# ATPase associated with various cellular activities, AAA_3 (Fjoh_0715) in Flavobacterium johnsoniae [A5FM23]

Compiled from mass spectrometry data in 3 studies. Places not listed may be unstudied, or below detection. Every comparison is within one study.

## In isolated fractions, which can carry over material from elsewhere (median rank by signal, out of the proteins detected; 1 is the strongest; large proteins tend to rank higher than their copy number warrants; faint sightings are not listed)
- cultured cells, membranes; no. 200 of 1700 (2 studies, 140 to 260)
- cultured cells, soluble fraction; no. 420 of 2400 (1 study)
- cultured cells, outer membrane; no. 530 of 1800 (1 study)

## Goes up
- BamA depletion (aTC removed 6 h) vs BamA induced (with aTC), in membranes of Flavobacterium johnsoniae UW101 bamA depletion strain grown in CYE medium: 1.6× (n=3)